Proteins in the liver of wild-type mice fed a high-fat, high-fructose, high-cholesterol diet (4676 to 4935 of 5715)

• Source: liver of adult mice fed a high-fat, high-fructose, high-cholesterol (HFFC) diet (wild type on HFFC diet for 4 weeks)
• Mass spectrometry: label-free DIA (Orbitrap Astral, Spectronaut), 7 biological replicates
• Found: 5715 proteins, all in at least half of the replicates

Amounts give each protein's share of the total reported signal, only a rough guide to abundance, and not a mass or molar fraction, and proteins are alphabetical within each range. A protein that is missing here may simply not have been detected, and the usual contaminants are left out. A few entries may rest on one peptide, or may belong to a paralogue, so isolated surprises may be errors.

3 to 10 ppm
RIKEN cDNA 2310061I04 gene (2310061I04Rik); Arf-GAP with coiled-coil, ANK repeat and PH domain-containing protein 2 (Acap2); Acyl-CoA-binding domain-containing protein 6 (Acbd6); Acyl-coenzyme A amino acid N-acyltransferase 2 (Acnat2); Aftiphilin (Aftph); A-kinase anchor protein 9 (Akap9); Aldose reductase-related protein 2 (Akr1b8); Probable RNA/DNA demethylase ALKBH6 (Alkbh6); Ankyrin repeat and LEM domain-containing protein 2 (Ankle2); AP-1 complex subunit gamma-like 2 (Ap1g2); AP-3 complex subunit sigma-2 (Ap3s2); Rho GTPase-activating protein 5 (Arhgap5); ADP-ribosylation factor-like protein 5C (Arl5c/Arl5a/Arl5b); Armadillo repeat-containing protein 6 (Armc6); Copper-transporting ATPase 2 (Atp7b); Probable phospholipid-transporting ATPase IIA (Atp9a); BAG family molecular chaperone regulator 4 (Bag4); Basal cell adhesion molecule (Bcam).
Breakpoint cluster region protein (Bcr); Beclin-1 (Becn1); Bridging integrator 2 (Bin2); Biogenesis of lysosome-related organelles complex 1 subunit 2 (Bloc1s2); Biogenesis of lysosome-related organelles complex 1 subunit 3 (Bloc1s3); B-TFIID TATA-box binding protein associated factor 1 (Btaf1); Calcium/calmodulin-dependent protein kinase type II subunit gamma (Camk2g); Calmodulin-regulated spectrin-associated protein 3 (Camsap3); Caveolin-1 (Cav1); CD99 antigen-like protein 2 (Cd99l2); Cell division cycle protein 16 homolog (Cdc16); Cdc42 effector protein 4 (Cdc42ep4); Chromatin target of PRMT1 protein (Chtop); CLIP-associating protein 1 (Clasp1); Circadian locomoter output cycles protein kaput (Clock); CCR4-NOT transcription complex subunit 3 (Cnot3); Cochlin (Coch); Carboxypeptidase D (Cpd).
Copine-2 (Cpne2); Cyclic AMP-responsive element-binding protein 3-like protein 3 (Creb3l3); Pre-mRNA-splicing factor CWC22 homolog (Cwc22); NADH-cytochrome b5 reductase 1 (Cyb5r1); NADPH oxidase 2 (Cybb); Cytochrome b-245 chaperone 1 (Cybc1); Diacylglycerol lipase-beta (Daglb); Probable ATP-dependent RNA helicase DDX47 (Ddx47); ATP-dependent RNA helicase DDX50 (Ddx50); Probable ATP-dependent RNA helicase DDX56 (Ddx56); DENN domain-containing protein 2B (Dennd2b); Diacylglycerol O-acyltransferase 2 (Dgat2); Dehydrogenase/reductase SDR family member 13 (Dhrs13); Disks large homolog 3 (Dlg3); DnaJ homolog subfamily C member 10 (Dnajc10); DnaJ homolog subfamily C member 21 (Dnajc21); DnaJ homolog subfamily C member 9 (Dnajc9); Dedicator of cytokinesis protein 7 (Dock7).
Protein DOP1B (Dop1b); Eukaryotic translation initiation factor 1b (Eif1b); Elongator complex protein 2 (Elp2); Elongator complex protein 4 (Elp4); Echinoderm microtubule-associated protein-like 3 (Eml3); Mammalian ependymin-related protein 1 (Epdr1); Ethanolamine kinase 1 (Etnk1); Ecotropic viral integration site 5 protein (Evi5); Pseudokinase FAM20A (Fam20a); Family with sequence similarity 8, member A1 (Fam8a1); Protein FAM91A1 (Fam91a1); F-box/LRR-repeat protein 20 (Fbxl20); Low affinity immunoglobulin gamma Fc region receptor III-A (Fcgr4); Fragile X messenger ribonucleoprotein 1 (Fmr1); Formin-binding protein 1 (Fnbp1); Protein FRG1 (Frg1); pre-rRNA 2'-O-ribose RNA methyltransferase FTSJ3 (Ftsj3); Transcription factor GATA-4 (Gata4).
Glycine amidinotransferase, mitochondrial (Gatm); GRIP and coiled-coil domain-containing protein 2 (Gcc2); Glycerophosphodiester phosphodiesterase 1 (Gde1); GDP-D-glucose phosphorylase 1 (Gdpgp1); Gamma-glutamyl hydrolase (Ggh); GH3 domain-containing protein (Ghdc); PDZ domain-containing protein GIPC1 (Gipc1); GDP-mannose 4,6 dehydratase (Gmds); Beta-adrenergic receptor kinase 1 (Grk2); General transcription factor IIIC, polypeptide 3 (Gtf3c3); Holocytochrome c-type synthase (Hccs); Heat shock 70 kDa protein 12A (Hspa12a); Hyccin (Hycc1); Immunoglobulin kappa variable 8-28 (Igkv8-28); U3 small nucleolar ribonucleoprotein protein IMP3 (Imp3); Integrator complex subunit 1 (Ints1); Integrator complex subunit 4 (Ints4); Integrator complex subunit 5 (Ints5).
Pre-mRNA-splicing factor ISY1 homolog (Isy1); KICSTOR complex protein ITFG2 (Itfg2); Integrin alpha-IIb (Itga2b); Integrin beta-2 (Itgb2); KN motif and ankyrin repeat domain-containing protein 3 (Kank3); Kelch-like protein 7 (Klhl7); Ladinin-1 (Lad1); Lysophosphatidylcholine acyltransferase 2 (Lpcat2); Volume-regulated anion channel subunit LRRC8D (Lrrc8d); U6 snRNA-associated Sm-like protein LSm1 (Lsm1); Protein LSM14 homolog B (Lsm14b); Mitotic spindle assembly checkpoint protein MAD2A (Mad2l1); Membrane-associated guanylate kinase, WW and PDZ domain-containing protein 1 (Magi1); MAP7 domain-containing protein 1 (Map7d1); N6-Methyl-AMP deaminase (Mapda); Mitogen-activated protein kinase-binding protein 1 (Mapkbp1); Microtubule-associated protein tau (Mapt); Mutated in colorectal cancers (Mcc).
DNA replication licensing factor MCM3 (Mcm3); Mini-chromosome maintenance complex-binding protein (Mcmbp); Mapk-regulated corepressor-interacting protein 1 (Mcrip1); NAD-dependent malic enzyme, mitochondrial (Me2); Mesoderm induction early response protein 1 (Mier1); Myeloperoxidase (Mpo); rRNA methyltransferase 2, mitochondrial (Mrm2); Maestro heat-like repeat-containing protein family member 1 (Mroh1); Cytochrome b (Mt-Cyb); Methionyl-tRNA formyltransferase, mitochondrial (Mtfmt); Multivesicular body subunit 12A (Mvb12a); N-acetylated alpha-linked acidic dipeptidase-like 2 (Naaladl2); N-acetyltransferase family 8 member 7 (Nat8f7/Nat8f3); Nuclear cap-binding protein subunit 3 (Ncbp3); Arginine-hydroxylase NDUFAF5, mitochondrial (Ndufaf5); NADH dehydrogenase (ubiquinone) complex I, assembly factor 6 (Ndufaf6); Negative elongation factor E (Nelfe); Nucleolar protein 11 (Nol11).
Nucleolar protein 9 (Nop9); Nuclear receptor-binding protein (Nrbp1); Tudor-interacting repair regulator protein (Nudt16l1); Nucleoporin Nup43 (Nup43); Nuclear valosin-containing protein-like (Nvl); Mimecan (Ogn); Olfactory receptor (Or10j27); Alpha-1-acid glycoprotein 2 (Orm2); Oxysterol-binding protein-related protein 11 (Osbpl11); Esterase OVCA2 (Ovca2); Prolyl 4-hydroxylase subunit alpha-1 (P4ha1); Serine/threonine-protein kinase PAK 4 (Pak4); 4'-phosphopantetheine phosphatase (Pank4); Protein mono-ADP-ribosyltransferase PARP10 (Parp10); Beta-parvin (Parvb); Protein-L-isoaspartate O-methyltransferase domain-containing protein 2 (Pcmtd2); cGMP-dependent 3',5'-cyclic phosphodiesterase (Pde2a); Myomegalin (Pde4dip).
ATP-dependent 6-phosphofructokinase, platelet type (Pfkp); 5-phosphohydroxy-L-lysine phospho-lyase (Phykpl); Phosphatidylinositol 4-phosphate 3-kinase C2 domain-containing subunit alpha (Pik3c2a); Phosphatidylinositol 4,5-bisphosphate 3-kinase catalytic subunit alpha isoform (Pik3ca); Phosphatidylinositol 5-phosphate 4-kinase type-2 alpha (Pip4k2a); Phosphatidylinositol 5-phosphate 4-kinase type-2 beta (Pip4k2b); Phospholipid phosphatase 1 (Plpp1); DNA polymerase subunit gamma-2 (Polg2); DNA-directed RNA polymerase II subunit RPB11 (Polr2j); Serine/threonine-protein phosphatase 1 regulatory subunit 10 (Ppp1r10); Protein phosphatase 1 regulatory subunit 21 (Ppp1r21); Serine/threonine-protein phosphatase 2B catalytic subunit beta isoform (Ppp3cb); cAMP-dependent protein kinase catalytic subunit beta (Prkacb); Protein kinase C iota type (Prkci); Vitamin K-dependent protein S (Pros1); U4/U6 small nuclear ribonucleoprotein Prp31 (Prpf31); Pre-mRNA-processing factor 39 (Prpf39); Tyrosine-protein phosphatase non-receptor type 12 (Ptpn12).
Pseudouridylate synthase 7 homolog (Pus7); Parvalbumin alpha (Pvalb); Periodic tryptophan protein 2 homolog (Pwp2); PX domain-containing protein 1 (Pxdc1); Pyridine nucleotide-disulfide oxidoreductase domain-containing protein 2 (Pyroxd2); Protein Njmu-R1 (Q9CYI0); Ras-related protein Rab-12 (Rab12); Ras-related protein Rab-22A (Rab22a); Ras-related protein Rab-30 (Rab30); DNA repair protein RAD50 (Rad50); mRNA export factor (Rae1); GTP-binding nuclear protein Ran (Ran); Ras association domain-containing protein 6 (Rassf6); RNA-binding protein 4 (Rbm4); RNA-binding protein 5 (Rbm5); RCC1 and BTB domain-containing protein 2 (Rcbtb2); Rhophilin-2 (Rhpn2); Chaperone Ric-8A (Ric8a).
E3 ubiquitin-protein ligase RNF125 (Rnf125); E3 ubiquitin-protein ligase RNF126 (Rnf126); E3 ubiquitin-protein ligase BRE1A (Rnf20); RING finger protein 214 (Rnf214); E3 ubiquitin-protein ligase RNF25 (Rnf25); Ribonuclease P protein subunit p30 (Rpp30); 40S ribosomal protein S4 (Rps4l); Ras-responsive element-binding protein 1 (Rreb1); Ribonucleoside-diphosphate reductase large subunit (Rrm1); Ribosomal RNA processing protein 1 homolog A (Rrp1); RRP12-like protein (Rrp12); Serine/Arginine-related protein 53 (Rsrc1); Retinoic acid receptor RXR-alpha (Rxra); Secretory carrier-associated membrane protein 2 (Scamp2); Sterol regulatory element-binding protein cleavage-activating protein (Scap); Succinate dehydrogenase assembly factor 3, mitochondrial (Sdhaf3); NK13 (Serpinb6b); Swi5-dependent recombination DNA repair protein 1 homolog (Sfr1).
SH3 domain-containing protein 19 (Sh3d19); SH3 domain-containing kinase-binding protein 1 (Sh3kbp1); SH3 and PX domain-containing protein 2A (Sh3pxd2a); Sharpin (Sharpin); Leucine-rich repeat protein SHOC-2 (Shoc2); Protein Shroom2 (Shroom2); Sialic acid-binding Ig-like lectin 5 (Siglec5); Paired amphipathic helix protein Sin3a (Sin3a); NAD-dependent protein lipoamidase sirtuin-4, mitochondrial (Sirt4); Solute carrier family 38 member 10 (Slc38a10); Solute carrier family 4 (anion exchanger), member 1, adaptor protein (Slc4a1ap); N-lysine methyltransferase SMYD2 (Smyd2); Protein-lysine N-trimethyltransferase SMYD5 (Smyd5); Snurportin-1 (Snupn); Transcription factor Sp3 (Sp3); Spermatogenesis-associated serine-rich protein 2 (Spats2); Signal transducer and activator of transcription 5A (Stat5a); Stromal interaction molecule 2 (Stim2).
Serine/threonine-protein kinase 3 (Stk3); Serine/threonine-protein kinase 38-like (Stk38l); Stonin-1 (Ston1); Stimulated by retinoic acid gene 6 protein-like (Stra6l); Syntaxin-16 (Stx16); Syntaxin-binding protein 1 (Stxbp1); Pre-mRNA-splicing factor SYF2 (Syf2); Serine/threonine-protein kinase TAO1 (Taok1); TBC1 domain family member 10A (Tbc1d10a); Transducin beta-like protein 3 (Tbl3); Tudor domain-containing protein 3 (Tdrd3); Telomere length regulation protein TEL2 homolog (Telo2); THO complex subunit 1 (Thoc1); Rho guanine nucleotide exchange factor TIAM2 (Tiam2); BOS complex subunit TMEM147 (Tmem147); Transmembrane protein 82 (Tmem82); Transmembrane protein with metallophosphoesterase domain (Tmppe); Transmembrane and ubiquitin-like domain-containing protein 2 (Tmub2).
Transportin-2 (Tnpo2); EKC/KEOPS complex subunit Tp53rkb (Tp53rkb); Two pore calcium channel protein 1 (Tpcn1); Tumor protein p63-regulated gene 1-like protein (Tprg1l); Tripartite motif-containing protein 26 (Trim26); Cdc42-interacting protein 4 (Trip10); tRNA (guanine(26)-N(2))-dimethyltransferase (Trmt1); tRNA-splicing endonuclease subunit Sen34 (Tsen34); Translin-associated protein X (Tsnax); Gamma-tubulin complex component 2 (Tubgcp2); UMAP1-MVP12 associated (UMA) domain containing 1 (Umad1); Protein unc-93 homolog B1 (Unc93b1); Ubiquitin carboxyl-terminal hydrolase 25 (Usp25); Ubiquitin carboxyl-terminal hydrolase 38 (Usp38); Protein UXT (Uxt); Vacuolar protein sorting-associated protein 37A (Vps37a); Vacuolar protein sorting-associated protein 8 homolog (Vps8); Serine/threonine-protein kinase VRK1 (Vrk1).
Serine/threonine-protein kinase VRK3 (Vrk3); WD repeat, SAM and U-box domain-containing protein 1 (Wdsub1); Pre-mRNA-splicing regulator WTAP (Wtap); YLP motif-containing protein 1 (Ylpm1); Ubiquitin thioesterase OTU1 (Yod1); YTH domain-containing family protein 2 (Ythdf2); Zinc fingers and homeoboxes protein 1 (Zhx1); Zona pellucida like domain containing 2 (Zpld2).